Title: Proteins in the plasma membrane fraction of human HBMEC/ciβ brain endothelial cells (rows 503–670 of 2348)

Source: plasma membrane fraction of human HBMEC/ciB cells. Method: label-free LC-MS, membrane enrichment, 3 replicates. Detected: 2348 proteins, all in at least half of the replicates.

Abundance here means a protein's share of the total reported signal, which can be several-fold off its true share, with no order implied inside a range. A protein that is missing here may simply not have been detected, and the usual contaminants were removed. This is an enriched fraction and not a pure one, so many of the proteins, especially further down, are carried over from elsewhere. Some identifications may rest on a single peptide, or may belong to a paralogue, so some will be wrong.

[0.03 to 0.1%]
ACOX1 (Peroxisomal acyl-coenzyme A oxidase 1) [Q15067]: usual location: peroxisome; ARF4 (ADP-ribosylation factor 4) [P18085]: usual location: Golgi and membrane; ATP1B1 (Sodium/potassium-transporting ATPase subunit beta-1) [P05026]: usual location: cell membrane and apical cell membrane; COPG1 (Coatomer subunit gamma-1) [Q9Y678]: usual location: cytoplasm and Golgi; DSTN (Destrin) [P60981]; EPRS1 (Bifunctional glutamate/proline--tRNA ligase) [P07814]: usual location: cytoplasm and cytosol; ESAM (Endothelial cell-selective adhesion molecule) [Q96AP7]: usual location: cell junction and adherens junction; HSPA4 (Heat shock 70 kDa protein 4) [P34932]: usual location: cytoplasm; IMPDH2 (Inosine-5'-monophosphate dehydrogenase 2) [P12268]: usual location: cytoplasm and nucleus; ITGB5 (Integrin beta-5) [P18084]: usual location: cell membrane; MYL12A (Myosin regulatory light chain 12A) [P19105]; NCKAP1 (Nck-associated protein 1) [Q9Y2A7]: usual location: cell membrane and cell projection; NPEPPS (Puromycin-sensitive aminopeptidase) [P55786]: usual location: cytoplasm and cytosol; OGDH (2-oxoglutarate dehydrogenase complex component E1) [Q02218]: usual location: mitochondrion and nucleus; PODXL (Podocalyxin) [O00592]: usual location: apical cell membrane and cell projection; RAB21 (Ras-related protein Rab-21) [Q9UL25]: usual location: endoplasmic reticulum and Golgi; RAB35 (Ras-related protein Rab-35) [Q15286]: usual location: cell membrane and membrane; RPL35A (Large ribosomal subunit protein eL33) [P18077]: usual location: cytoplasm; RPS7 (Small ribosomal subunit protein eS7) [P62081]: usual location: cytoplasm and cytoskeleton; RRAS2 (Ras-related protein R-Ras2) [P62070]: usual location: cell membrane and Golgi; TMEM43 (Transmembrane protein 43) [Q9BTV4]: usual location: endoplasmic reticulum and nucleus.
TPD52L2 (Tumor protein D54) [O43399].

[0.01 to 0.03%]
ABCE1 (ATP-binding cassette sub-family E member 1) [P61221]: usual location: cytoplasm and mitochondrion; ACAA1 (3-ketoacyl-CoA thiolase, peroxisomal) [P09110]: usual location: peroxisome; ACAA2 (3-ketoacyl-CoA thiolase, mitochondrial) [P42765]: usual location: mitochondrion; ACOT13 (Acyl-coenzyme A thioesterase 13) [Q9NPJ3]: usual location: cytoplasm and cytosol; ACTR1A (Alpha-centractin) [P61163]: usual location: cytoplasm and cytoskeleton; ACTR2 (Actin-related protein 2) [P61160]: usual location: cytoplasm and cytoskeleton; AFG3L2 (Mitochondrial inner membrane m-AAA protease component AFG3L2) [Q9Y4W6]: usual location: mitochondrion; ARF1 (ADP-ribosylation factor 1) [P84077]: usual location: Golgi and synapse; ARHGDIA (Rho GDP-dissociation inhibitor 1) [P52565]: usual location: cytoplasm; ARL8B (ADP-ribosylation factor-like protein 8B) [Q9NVJ2]: usual location: late endosome membrane and lysosome.
ATP2B4 (Plasma membrane calcium-transporting ATPase 4) [P23634]: usual location: cell membrane and cell projection; ATP5ME (ATP synthase F(0) complex subunit e, mitochondrial) [P56385]: usual location: mitochondrion; ATP5MG (ATP synthase F(0) complex subunit g, mitochondrial) [O75964]: usual location: mitochondrion; ATP5MK (ATP synthase F(0) complex subunit k, mitochondrial) [Q96IX5]: usual location: mitochondrion; ATP6AP1 (V-type proton ATPase subunit S1) [Q15904]: usual location: endoplasmic reticulum and cytoplasmic vesicle; ATP6V1E1 (V-type proton ATPase subunit E 1) [P36543]: usual location: apical cell membrane and cytoplasmic vesicle; CAPZA1 (F-actin-capping protein subunit alpha-1) [P52907]: usual location: cytoplasm and cytoskeleton; CD63 (CD63 antigen) [P08962]: usual location: cell membrane and lysosome; CHMP4B (Charged multivesicular body protein 4b) [Q9H444]: usual location: cytoplasm and cytosol; COMT (Catechol O-methyltransferase) [P21964]: usual location: cytoplasm and cell membrane.
COPB2 (Coatomer subunit beta') [P35606]: usual location: cytoplasm and cytosol; COX5B (Cytochrome c oxidase subunit 5B, mitochondrial) [P10606]: usual location: mitochondrion; CPD (Carboxypeptidase D) [O75976]: usual location: cell membrane; CSPG4 (Chondroitin sulfate proteoglycan 4) [Q6UVK1]: usual location: cell membrane and apical cell membrane; CYSTM1 (Cysteine-rich and transmembrane domain-containing protein 1) [Q9H1C7]: usual location: membrane; DARS1 (Aspartate--tRNA ligase, cytoplasmic) [P14868]: usual location: cytoplasm and cytosol; DNAJB11 (DnaJ homolog subfamily B member 11) [Q9UBS4]: usual location: endoplasmic reticulum; DNAJC5 (DnaJ homolog subfamily C member 5) [Q9H3Z4]: usual location: cytoplasm and cytosol; DPM1 (Dolichol-phosphate mannosyltransferase subunit 1) [O60762]: usual location: endoplasmic reticulum; DPYSL2 (Dihydropyrimidinase-related protein 2) [Q16555]: usual location: cytoplasm and cytosol.
EEF1B2 (Elongation factor 1-beta) [P24534]; EIF2S3 (Eukaryotic translation initiation factor 2 subunit 3) [P41091]: usual location: cytoplasm and cytosol; EMC1 (ER membrane protein complex subunit 1) [Q8N766]: usual location: endoplasmic reticulum; EPHB4 (Ephrin type-B receptor 4) [P54760]: usual location: cell membrane; ERLIN1 (Erlin-1) [O75477]: usual location: endoplasmic reticulum; ERO1A (ERO1-like protein alpha) [Q96HE7]: usual location: endoplasmic reticulum and Golgi; ERP44 (Endoplasmic reticulum resident protein 44) [Q9BS26]: usual location: endoplasmic reticulum; ESYT2 (Extended synaptotagmin-2) [A0FGR8]: usual location: cell membrane and endoplasmic reticulum; ETF1 (Eukaryotic peptide chain release factor subunit 1) [P62495]: usual location: cytoplasm; FAM3C (Protein FAM3C) [Q92520]: usual location: secreted and cytoplasmic vesicle.
FASN (Fatty acid synthase) [P49327]: usual location: cytoplasm and melanosome; GARS1 (Glycine--tRNA ligase) [P41250]: usual location: cytoplasm and cell projection; GNAQ (Guanine nucleotide-binding protein G(q) subunit alpha) [P50148]: usual location: cell membrane and Golgi; GNB4 (Guanine nucleotide-binding protein subunit beta-4) [Q9HAV0]; GPI (Glucose-6-phosphate isomerase) [P06744]: usual location: cytoplasm and secreted; GRPEL1 (GrpE protein homolog 1, mitochondrial) [Q9HAV7]: usual location: mitochondrion; GSN (Gelsolin) [P06396]: usual location: cytoplasm and cytoskeleton; GSTO1 (Glutathione S-transferase omega-1) [P78417]: usual location: cytoplasm and cytosol; H2AC1 (Histone H2A type 1-A) [Q96QV6]: usual location: nucleus and chromosome; HCCS (Holocytochrome c-type synthase) [P53701]: usual location: mitochondrion and membrane.
HLA-B (HLA class I histocompatibility antigen, B alpha chain) [P01889]: usual location: cell membrane and endoplasmic reticulum; HNRNPA1 (Heterogeneous nuclear ribonucleoprotein A1) [P09651]: usual location: nucleus and cytoplasm; HNRNPA2B1 (Heterogeneous nuclear ribonucleoproteins A2/B1) [P22626]: usual location: nucleus and nucleoplasm; HSDL2 (Hydroxysteroid dehydrogenase-like protein 2) [Q6YN16]: usual location: peroxisome and mitochondrion; JAM3 (Junctional adhesion molecule C) [Q9BX67]: usual location: cell membrane and cell junction; KIF5B (Kinesin-1 heavy chain) [P33176]: usual location: cytoplasm and cytoskeleton; LACTB (Serine beta-lactamase-like protein LACTB, mitochondrial) [P83111]: usual location: mitochondrion; LARS1 (Leucine--tRNA ligase, cytoplasmic) [Q9P2J5]: usual location: cytoplasm; LGALS3 (Galectin-3) [P17931]: usual location: cytoplasm and nucleus; LMAN2 (Vesicular integral-membrane protein VIP36) [Q12907]: usual location: endoplasmic reticulum and Golgi.
LMNA (Prelamin-A/C) [P02545]: usual location: nucleus and nucleoplasm; LRRC8C (Volume-regulated anion channel subunit LRRC8C) [Q8TDW0]: usual location: cell membrane and endoplasmic reticulum; LYN (Tyrosine-protein kinase Lyn) [P07948]: usual location: cell membrane and nucleus; M6PR (Cation-dependent mannose-6-phosphate receptor) [P20645]: usual location: lysosome; MAGT1 (Dolichyl-diphosphooligosaccharide--protein glycosyltransferase subunit MAGT1) [Q9H0U3]: usual location: cell membrane and endoplasmic reticulum; MANF (Mesencephalic astrocyte-derived neurotrophic factor) [P55145]: usual location: secreted and endoplasmic reticulum; MIF (Macrophage migration inhibitory factor) [P14174]: usual location: secreted and cytoplasm; MLEC (Malectin) [Q14165]: usual location: endoplasmic reticulum; MMRN2 (Multimerin-2) [Q9H8L6]: usual location: secreted and extracellular space; MYDGF (Myeloid-derived growth factor) [Q969H8]: usual location: secreted and endoplasmic reticulum.
NAP1L1 (Nucleosome assembly protein 1-like 1) [P55209]: usual location: nucleus and melanosome; NCSTN (Nicastrin) [Q92542]: usual location: membrane and cytoplasmic vesicle membrane; NDUFA5 (NADH dehydrogenase [ubiquinone] 1 alpha subcomplex subunit 5) [Q16718]: usual location: mitochondrion; NDUFA8 (NADH dehydrogenase [ubiquinone] 1 alpha subcomplex subunit 8) [P51970]: usual location: mitochondrion; NDUFAB1 (Acyl carrier protein, mitochondrial) [O14561]: usual location: mitochondrion; NHERF2 (Na(+)/H(+) exchange regulatory cofactor NHE-RF2) [Q15599]: usual location: endomembrane system and nucleus; NIPSNAP3A (Protein NipSnap homolog 3A) [Q9UFN0]: usual location: cytoplasm and cytosol; NME1 (Nucleoside diphosphate kinase A) [P15531]: usual location: cytoplasm and nucleus; NPC2 (NPC intracellular cholesterol transporter 2) [P61916]: usual location: secreted and endoplasmic reticulum; NPTN (Neuroplastin) [Q9Y639]: usual location: cell membrane and postsynaptic density.
NSDHL (Sterol-4-alpha-carboxylate 3-dehydrogenase, decarboxylating) [Q15738]: usual location: endoplasmic reticulum and lipid droplet; OCIAD1 (OCIA domain-containing protein 1) [Q9NX40]: usual location: endosome; P3H1 (Prolyl 3-hydroxylase 1) [Q32P28]: usual location: endoplasmic reticulum and secreted; PAICS (Bifunctional phosphoribosylaminoimidazole carboxylase/phosphoribosylaminoimidazole succinocarboxamide synthetase) [P22234]; PARP9 (Protein mono-ADP-ribosyltransferase PARP9) [Q8IXQ6]: usual location: cytoplasm and cytosol; PCYOX1 (Prenylcysteine oxidase 1) [Q9UHG3]: usual location: lysosome; PEBP1 (Phosphatidylethanolamine-binding protein 1) [P30086]: usual location: cytoplasm; PGAM1 (Phosphoglycerate mutase 1) [P18669]; PGRMC1 (Membrane-associated progesterone receptor component 1) [O00264]: usual location: microsome membrane and smooth endoplasmic reticulum membrane; PI4K2A (Phosphatidylinositol 4-kinase type 2-alpha) [Q9BTU6]: usual location: Golgi and membrane raft.
PNP (Purine nucleoside phosphorylase) [P00491]: usual location: cytoplasm; PNPT1 (Polyribonucleotide nucleotidyltransferase 1, mitochondrial) [Q8TCS8]: usual location: cytoplasm and mitochondrion; PPA2 (Inorganic pyrophosphatase 2, mitochondrial) [Q9H2U2]: usual location: mitochondrion; PSMA2 (Proteasome subunit alpha type-2) [P25787]: usual location: cytoplasm and nucleus; PSMA5 (Proteasome subunit alpha type-5) [P28066]: usual location: cytoplasm and nucleus; PSMA7 (Proteasome subunit alpha type-7) [O14818]: usual location: cytoplasm and nucleus; PSMD11 (26S proteasome non-ATPase regulatory subunit 11) [O00231]: usual location: nucleus and cytoplasm; PSMD2 (26S proteasome non-ATPase regulatory subunit 2) [Q13200]; PSMD3 (26S proteasome non-ATPase regulatory subunit 3) [O43242]; PSME1 (Proteasome activator complex subunit 1) [Q06323].
PTPRB (Receptor-type tyrosine-protein phosphatase beta) [P23467]: usual location: membrane; RAB23 (Ras-related protein Rab-23) [Q9ULC3]: usual location: cell membrane and cytoplasm; RAB27A (Ras-related protein Rab-27A) [P51159]: usual location: membrane and melanosome; RAP1B (Ras-related protein Rap-1b) [P61224]: usual location: cell membrane and cytoplasm; RCN3 (Reticulocalbin-3) [Q96D15]: usual location: endoplasmic reticulum; RDX (Radixin) [P35241]: usual location: cell membrane and cytoplasm; RFTN1 (Raftlin) [Q14699]: usual location: cell membrane and cytoplasm; RPL10 (Large ribosomal subunit protein uL16) [P27635]: usual location: cytoplasm; RPL11 (Large ribosomal subunit protein uL5) [P62913]: usual location: nucleus and nucleolus; RPL19 (Large ribosomal subunit protein eL19) [P84098]: usual location: cytoplasm.
RPL36 (Large ribosomal subunit protein eL36) [Q9Y3U8]: usual location: cytoplasm and cytosol; RPS10 (Small ribosomal subunit protein eS10) [P46783]: usual location: cytoplasm and nucleus; RPS11 (Small ribosomal subunit protein uS17) [P62280]: usual location: cytoplasm and nucleus; RPS17 (Small ribosomal subunit protein eS17) [P08708]: usual location: cytoplasm and nucleus; RPS20 (Small ribosomal subunit protein uS10) [P60866]: usual location: cytoplasm; RPS23 (Small ribosomal subunit protein uS12) [P62266]: usual location: cytoplasm and cytosol; RPS25 (Small ribosomal subunit protein eS25) [P62851]: usual location: cytoplasm; RPS6 (Small ribosomal subunit protein eS6) [P62753]: usual location: cytoplasm and nucleus; RPS9 (Small ribosomal subunit protein uS4) [P46781]: usual location: cytoplasm and nucleus; RTN3 (Reticulon-3) [O95197]: usual location: endoplasmic reticulum and Golgi.
SAMM50 (Sorting and assembly machinery component 50 homolog) [Q9Y512]: usual location: mitochondrion and cytoplasm; SCAMP3 (Secretory carrier-associated membrane protein 3) [O14828]: usual location: membrane; SEC11A (Signal peptidase complex catalytic subunit SEC11A) [P67812]: usual location: endoplasmic reticulum; SEC61B (Protein transport protein Sec61 subunit beta) [P60468]: usual location: endoplasmic reticulum; SEPTIN11 (Septin-11) [Q9NVA2]: usual location: cytoplasm and cytoskeleton; SEPTIN9 (Septin-9) [Q9UHD8]: usual location: cytoplasm and cytoskeleton; SLC12A2 (Solute carrier family 12 member 2) [P55011]: usual location: basolateral cell membrane; SLC25A1 (Tricarboxylate transport protein, mitochondrial) [P53007]: usual location: mitochondrion; SLC25A12 (Electrogenic aspartate/glutamate antiporter SLC25A12, mitochondrial) [O75746]: usual location: mitochondrion; SLC2A1 (Solute carrier family 2, facilitated glucose transporter member 1) [P11166]: usual location: cell membrane and melanosome.
SSR1 (Translocon-associated protein subunit alpha) [P43307]: usual location: endoplasmic reticulum; STAT1 (Signal transducer and activator of transcription 1-alpha/beta) [P42224]: usual location: cytoplasm and nucleus; STX12 (Syntaxin-12) [Q86Y82]: usual location: endosome membrane and Golgi; STXBP1 (Syntaxin-binding protein 1) [P61764]: usual location: cytoplasm and cytosol; SUCLG1 (Succinate--CoA ligase [ADP/GDP-forming] subunit alpha, mitochondrial) [P53597]: usual location: mitochondrion; TAPBP (Tapasin) [O15533]: usual location: endoplasmic reticulum; TCIRG1 (V-type proton ATPase 116 kDa subunit a 3) [Q13488]: usual location: membrane; TECR (Very-long-chain enoyl-CoA reductase) [Q9NZ01]: usual location: endoplasmic reticulum; TIMM50 (Mitochondrial import inner membrane translocase subunit TIM50) [Q3ZCQ8]: usual location: mitochondrion and nucleus; TMX1 (Thioredoxin-related transmembrane protein 1) [Q9H3N1]: usual location: endoplasmic reticulum and mitochondrion.
TOMM22 (Mitochondrial import receptor subunit TOM22 homolog) [Q9NS69]: usual location: mitochondrion; TRAP1 (Heat shock protein 75 kDa, mitochondrial) [Q12931]: usual location: mitochondrion; TSPO (Translocator protein) [P30536]: usual location: mitochondrion; TXN (Thioredoxin) [P10599]: usual location: nucleus and cytoplasm; TXNRD1 (Thioredoxin reductase 1, cytoplasmic) [Q16881]: usual location: cytoplasm and nucleus; UQCRFS1 (Cytochrome b-c1 complex subunit Rieske, mitochondrial) [P47985]: usual location: mitochondrion.